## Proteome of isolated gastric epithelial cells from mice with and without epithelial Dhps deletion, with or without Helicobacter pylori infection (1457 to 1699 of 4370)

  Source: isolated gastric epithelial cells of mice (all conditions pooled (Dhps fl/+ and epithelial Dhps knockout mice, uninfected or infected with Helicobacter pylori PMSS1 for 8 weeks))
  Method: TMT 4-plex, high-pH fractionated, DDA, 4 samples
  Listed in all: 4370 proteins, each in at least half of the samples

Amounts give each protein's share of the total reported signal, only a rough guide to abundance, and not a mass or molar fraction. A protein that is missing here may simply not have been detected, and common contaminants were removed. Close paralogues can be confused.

rank	symbol	protein	abundance (ppm)
1457	Gcdh	Glutaryl-CoA dehydrogenase, mitochondrial	73
1458	Poldip2	Polymerase delta-interacting protein 2	73
1459	Pcbp2	Poly(rC)-binding protein 2	73
1460	Ptges3	Prostaglandin E synthase 3	73
1461	Pafah2	Platelet-activating factor acetylhydrolase 2, cytoplasmic	72
1462	Fkbp2	Peptidyl-prolyl cis-trans isomerase FKBP2	72
1463	Eif3k	Eukaryotic translation initiation factor 3 subunit K	72
1464	Bpnt2	Golgi-resident adenosine 3',5'-bisphosphate 3'-phosphatase	72
1465	Pgm1	Phosphoglucomutase-1	72
1466	Mpv17	Mitochondrial inner membrane protein Mpv17	72
1467	Alyref	THO complex subunit 4	72
1468	Lpp	Lipoma-preferred partner homolog	72
1469	Sort1	Sortilin	72
1470	Gsdmc2	Gasdermin-C2	71
1471	Cyb5r1	NADH-cytochrome b5 reductase 1	71
1472	Mtrex	Exosome RNA helicase MTR4	71
1473	Ca5b	Carbonic anhydrase 5B, mitochondrial	71
1474	Ilf2	Interleukin enhancer-binding factor 2	71
1475	Csnk2a1	Casein kinase II subunit alpha	71
1476	Rad21	Double-strand-break repair protein rad21 homolog	71
1477	Preb	Guanine nucleotide-exchange factor SEC12	70
1478	Dek	Protein DEK	70
1479	Pitpnb	Phosphatidylinositol transfer protein beta isoform	70
1480	Vkorc1l1	Vitamin K epoxide reductase complex subunit 1-like protein 1	70
1481	Copg2	Coatomer subunit gamma-2	70
1482	Vps25	Vacuolar protein-sorting-associated protein 25	70
1483	Mapre2	Microtubule-associated protein RP/EB family member 2	70
1484	B4galnt3	Beta-1,4-N-acetylgalactosaminyltransferase 3	70
1485	Gal3st1	Galactosylceramide sulfotransferase	70
1486	Dlg1	Disks large homolog 1	70
1487	Lrpap1	Alpha-2-macroglobulin receptor-associated protein	70
1488	Aimp1	Aminoacyl tRNA synthase complex-interacting multifunctional protein 1	70
1489	Sltm	SAFB-like transcription modulator	70
1490	Serhl	Serine hydrolase-like protein	70
1491	Otub1	Ubiquitin thioesterase OTUB1	70
1492	Adh5	Alcohol dehydrogenase class-3	70
1493	Tex2	Testis-expressed protein 2	70
1494	Pip4k2c	Phosphatidylinositol 5-phosphate 4-kinase type-2 gamma	70
1495	Psmd4	26S proteasome non-ATPase regulatory subunit 4	70
1496	Baz1b	Tyrosine-protein kinase BAZ1B	69
1497	Rps29	Small ribosomal subunit protein uS14	69
1498	Coq5	2-methoxy-6-polyprenyl-1,4-benzoquinol methylase, mitochondrial	69
1499	Tra2b	Transformer-2 protein homolog beta	69
1500	Plcb3	1-phosphatidylinositol 4,5-bisphosphate phosphodiesterase beta-3	69
1501	Ppm1a	Protein phosphatase 1A	69
1502	Sf3a3	Splicing factor 3A subunit 3	69
1503	Tmem41b	Transmembrane protein 41B	69
1504	Tapbp	Tapasin	69
1505	Lars2	Probable leucine--tRNA ligase, mitochondrial	69
1506	Emc7	Endoplasmic reticulum membrane protein complex subunit 7	68
1507	Pdcd11	Protein RRP5 homolog	68
1508	Mlph	Melanophilin	68
1509	Snrpd2	Small nuclear ribonucleoprotein Sm D2	68
1510	Ap3m1	AP-3 complex subunit mu-1	68
1511	Ppp2r1b	Serine/threonine-protein phosphatase 2A 65 kDa regulatory subunit A beta isoform	68
1512	Nek7	Serine/threonine-protein kinase Nek7	68
1513	Eif5a	Eukaryotic translation initiation factor 5A-1	68
1514	Usp15	Ubiquitin carboxyl-terminal hydrolase 15	68
1515	Psmd7	26S proteasome non-ATPase regulatory subunit 7	68
1516	H2-D1	H-2 class I histocompatibility antigen, D-B alpha chain	68
1517	Stx7	Syntaxin-7	68
1518	Dnpep	Aspartyl aminopeptidase	68
1519	Mrpl1	Large ribosomal subunit protein uL1m	67
1520	Ces1f	Carboxylesterase 1F	67
1521	Rap1gap2	Rap1 GTPase-activating protein 2	67
1522	Stag2	Cohesin subunit SA-2	67
1523	Kras	GTPase KRas	67
1524	Hook1	Protein Hook homolog 1	67
1525	Hprt1	Hypoxanthine-guanine phosphoribosyltransferase	67
1526	Emc10	ER membrane protein complex subunit 10	67
1527	Gstz1	Maleylacetoacetate isomerase	66
1528	Hmgb2	High mobility group protein B2	66
1529	Snrnp40	U5 small nuclear ribonucleoprotein 40 kDa protein	66
1530	Akap1	A-kinase anchor protein 1, mitochondrial	66
1531	Ube2k	Ubiquitin-conjugating enzyme E2 K	66
1532	Lgals3bp	Galectin-3-binding protein	66
1533	Comt	Catechol O-methyltransferase	66
1534	Tmbim6	Bax inhibitor 1	65
1535	Hnrnph1	Heterogeneous nuclear ribonucleoprotein H	65
1536	Gk	Glycerol kinase	65
1537	Mthfs	5-formyltetrahydrofolate cyclo-ligase	65
1538	Eif6	Eukaryotic translation initiation factor 6	64
1539	Nup160	Nuclear pore complex protein Nup160	64
1540	Snf8	Vacuolar-sorting protein SNF8	64
1541	Hint3	Adenosine 5'-monophosphoramidase HINT3	64
1542	Rbm39	RNA-binding protein 39	64
1543	Fdxr	NADPH:adrenodoxin oxidoreductase, mitochondrial	64
1544	Dap3	Small ribosomal subunit protein mS29	63
1545	Mrpl3	Large ribosomal subunit protein uL3m	63
1546	Mrps7	Small ribosomal subunit protein uS7m	63
1547	Sec16a	Protein transport protein Sec16A	63
1548	Ralgapb	Ral GTPase-activating protein subunit beta	63
1549	Purb	Transcriptional regulator protein Pur-beta	63
1550	Drg2	Developmentally-regulated GTP-binding protein 2	63
1551	Add1	Alpha-adducin	63
1552	Slc33a1	Acetyl-coenzyme A transporter 1	63
1553	Ssbp1	Single-stranded DNA-binding protein, mitochondrial	63
1554	Capn5	Calpain-5	63
1555	Xrcc6	X-ray repair cross-complementing protein 6	63
1556	Emd	Emerin	62
1557	Ppp3ca	Protein phosphatase 3 catalytic subunit alpha	62
1558	Gsdmd	Gasdermin-D	62
1559	Ube2m	NEDD8-conjugating enzyme Ubc12	62
1560	Reep3	Receptor expression-enhancing protein 3	62
1561	Cul5	Cullin-5	62
1562	Cnot1	CCR4-NOT transcription complex subunit 1	62
1563	St13	Hsc70-interacting protein	62
1564	Cd151	CD151 antigen	62
1565	Esyt2	Extended synaptotagmin-2	62
1566	Fam20b	Glycosaminoglycan xylosylkinase	62
1567	Ube2v1	Ubiquitin-conjugating enzyme E2 variant 1	62
1568	Yes1	Tyrosine-protein kinase Yes	62
1569	Gar1	H/ACA ribonucleoprotein complex subunit 1	62
1570	Dnajc1	DnaJ homolog subfamily C member 1	62
1571	Atl2	Atlastin-2	62
1572	Abcc1	Multidrug resistance-associated protein 1	62
1573	Rdh14	Retinol dehydrogenase 14	62
1574	Bzw2	eIF5-mimic protein 1	62
1575	Pebp1	Phosphatidylethanolamine-binding protein 1	62
1576	Stk4	Serine/threonine-protein kinase 4	61
1577	Smpd3	Sphingomyelin phosphodiesterase 3	61
1578	Mprip	Myosin phosphatase Rho-interacting protein	61
1579	Gtpbp4	GTP-binding protein 4	61
1580	Ldah	Lipid droplet-associated hydrolase	61
1581	Prpf31	U4/U6 small nuclear ribonucleoprotein Prp31	61
1582	Fut8	Alpha-(1,6)-fucosyltransferase	61
1583	Hsph1	Heat shock protein 105 kDa	61
1584	Lamp1	Lysosome-associated membrane glycoprotein 1	61
1585	Tbcd	Tubulin-specific chaperone D	61
1586	Golga2	Golgin subfamily A member 2	61
1587	Cltb	Clathrin light chain B	61
1588	Larp1	La-related protein 1	61
1589	Ppp2cb	Serine/threonine-protein phosphatase 2A catalytic subunit beta isoform	61
1590	Scamp2	Secretory carrier-associated membrane protein 2	61
1591	Srrt	Serrate RNA effector molecule homolog	61
1592	Sec23ip	SEC23-interacting protein	60
1593	Abhd6	Monoacylglycerol lipase ABHD6	60
1594	Sgpp1	Sphingosine-1-phosphate phosphatase 1	60
1595	Nit1	Deaminated glutathione amidase	60
1596	Eif3d	Eukaryotic translation initiation factor 3 subunit D	60
1597	Clta	Clathrin light chain A	60
1598	Mrpl16	Large ribosomal subunit protein uL16m	60
1599	Macrod1	ADP-ribose glycohydrolase MACROD1	60
1600	Thumpd1	THUMP domain-containing protein 1	60
1601	Snx1	Sorting nexin-1	60
1602	Mri1	Methylthioribose-1-phosphate isomerase	60
1603	Gpam	Glycerol-3-phosphate acyltransferase 1, mitochondrial	60
1604	Thumpd3	tRNA (guanine(6)-N(2))-methyltransferase THUMP3	59
1605	Rdh11	Retinol dehydrogenase 11	59
1606	Selenbp1	Methanethiol oxidase	59
1607	Pafah1b3	Platelet-activating factor acetylhydrolase IB subunit alpha1	59
1608	Bnip1	Vesicle transport protein SEC20	59
1609	Prpf6	Pre-mRNA-processing factor 6	59
1610	Celf1	CUGBP Elav-like family member 1	59
1611	Adck1	AarF domain-containing protein kinase 1	59
1612	Rufy1	RUN and FYVE domain-containing protein 1	59
1613	Oxsr1	Serine/threonine-protein kinase OSR1	59
1614	Sbds	Ribosome maturation protein SBDS	59
1615	Hnrnph2	Heterogeneous nuclear ribonucleoprotein H2	59
1616	Dcxr	L-xylulose reductase	58
1617	Mcm6	DNA replication licensing factor MCM6	58
1618	Banf1	Barrier-to-autointegration factor	58
1619	Mark2	Serine/threonine-protein kinase MARK2	58
1620	Glyr1	Cytokine-like nuclear factor N-PAC	58
1621	Abcb10	ATP-binding cassette sub-family B member 10, mitochondrial	58
1622	Mrpl39	Large ribosomal subunit protein mL39	58
1623	F11r	Junctional adhesion molecule A	58
1624	Surf4	Surfeit locus protein 4	58
1625	Ddb1	DNA damage-binding protein 1	58
1626	Erg28	Ergosterol biosynthetic protein 28 homolog	58
1627	B4galt1	Beta-1,4-galactosyltransferase 1	58
1628	Usp10	Ubiquitin carboxyl-terminal hydrolase 10	57
1629	Fam210a	Protein FAM210A	57
1630	Cmtm6	CKLF-like MARVEL transmembrane domain-containing protein 6	57
1631	Pnn	Pinin	57
1632	Polr2b	DNA-directed RNA polymerase II subunit RPB2	57
1633	Abcf3	ATP-binding cassette sub-family F member 3	57
1634	Naga	Alpha-N-acetylgalactosaminidase	57
1635	Erap1	Endoplasmic reticulum aminopeptidase 1	57
1636	Cstb	Cystatin-B	57
1637	Rab4b	Ras-related protein Rab-4B	57
1638	Tmtc3	Protein O-mannosyl-transferase TMTC3	57
1639	Mcm5	DNA replication licensing factor MCM5	57
1640	Ostc	Oligosaccharyltransferase complex subunit OSTC	57
1641	Fam234a	Protein FAM234A	57
1642	Blvrb	Flavin reductase (NADPH)	57
1643	Chmp2a	Charged multivesicular body protein 2a	57
1644	Gde1	Glycerophosphodiester phosphodiesterase 1	57
1645	Pds5b	Sister chromatid cohesion protein PDS5 homolog B	56
1646	Dad1	Dolichyl-diphosphooligosaccharide--protein glycosyltransferase subunit DAD1	56
1647	Acsm3	Acyl-coenzyme A synthetase ACSM3, mitochondrial	56
1648	Usp39	Ubiquitin carboxyl-terminal hydrolase 39	56
1649	Ugt2a3	UDP-glucuronosyltransferase 2A3	56
1650	Emc4	ER membrane protein complex subunit 4	56
1651	Mpdu1	Mannose-P-dolichol utilization defect 1 protein	56
1652	Dglucy	D-glutamate cyclase, mitochondrial	56
1653	Rep15	Rab15 effector protein	56
1654	Nup133	Nuclear pore complex protein Nup133	56
1655	Dhcr24	Delta(24)-sterol reductase	56
1656	Akt1	RAC-alpha serine/threonine-protein kinase	56
1657	Uqcc2	Ubiquinol-cytochrome c reductase complex assembly factor 2	56
1658	Rmdn2	Regulator of microtubule dynamics protein 2	56
1659	Agpat3	1-acyl-sn-glycerol-3-phosphate acyltransferase gamma	56
1660	Setd3	Actin-histidine N-methyltransferase	56
1661	Uba6	Ubiquitin-like modifier-activating enzyme 6	56
1662	Vps29	Vacuolar protein sorting-associated protein 29	56
1663	Skp1	S-phase kinase-associated protein 1	56
1664	Cbx3	Chromobox protein homolog 3	56
1665	Atg3	Ubiquitin-like-conjugating enzyme ATG3	56
1666	Calu	Calumenin	56
1667	Casp8	Caspase-8	56
1668	Tmed5	Transmembrane emp24 domain-containing protein 5	56
1669	Ebp	3-beta-hydroxysteroid-Delta(8),Delta(7)-isomerase	55
1670	Scamp5	Secretory carrier-associated membrane protein 5	55
1671	Cox7a2	Cytochrome c oxidase subunit 7A2, mitochondrial	55
1672	Cope	Coatomer subunit epsilon	55
1673	Txndc12	Thioredoxin domain-containing protein 12	55
1674	Anp32a	Acidic leucine-rich nuclear phosphoprotein 32 family member A	55
1675	Akr1c18	Aldo-keto reductase family 1 member C18	55
1676	Hars2	Histidine--tRNA ligase, mitochondrial	55
1677	Ppl	Periplakin	55
1678	Ndrg1	Protein NDRG1	55
1679	Nxf1	Nuclear RNA export factor 1	55
1680	Smu1	WD40 repeat-containing protein SMU1	55
1681	Hdhd5	Haloacid dehalogenase-like hydrolase domain-containing 5	55
1682	Isoc1	Isochorismatase domain-containing protein 1	54
1683	Hpcal1	Hippocalcin-like protein 1	54
1684	Ergic3	Endoplasmic reticulum-Golgi intermediate compartment protein 3	54
1685	Ppp2r2a	Serine/threonine-protein phosphatase 2A 55 kDa regulatory subunit B alpha isoform	54
1686	Epb41l1	Band 4.1-like protein 1	54
1687	Top2a	DNA topoisomerase 2-alpha	54
1688	Uchl3	Ubiquitin carboxyl-terminal hydrolase isozyme L3	54
1689	Kdsr	3-ketodihydrosphingosine reductase	54
1690	Acbd5	Acyl-CoA-binding domain-containing protein 5	54
1691	Rars2	Probable arginine--tRNA ligase, mitochondrial	54
1692	Srsf3	Serine/arginine-rich splicing factor 3	54
1693	Cd82	CD82 antigen	54
1694	Pdcd10	Programmed cell death protein 10	54
1695	Synj2bp	Synaptojanin-2-binding protein	54
1696	Ankmy2	Ankyrin repeat and MYND domain-containing protein 2	54
1697	Mrps35	Small ribosomal subunit protein mS35	54
1698	Galnt6	Polypeptide N-acetylgalactosaminyltransferase 6	53
1699	Tuba1a	Tubulin alpha-1A chain	53